Oryza sativa OsNPP2, Purple acid phosphatase

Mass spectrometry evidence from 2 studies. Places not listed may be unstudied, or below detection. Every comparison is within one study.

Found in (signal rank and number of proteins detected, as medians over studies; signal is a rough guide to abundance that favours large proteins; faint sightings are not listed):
• leaf	rank 2400 of 7700 (2 studies, 2400 to 2500)
• seed	rank 4000 of 6000 (1 study)

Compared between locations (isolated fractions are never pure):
• Oryza sativa | seed vs leaf | 2.4× lower (n=3)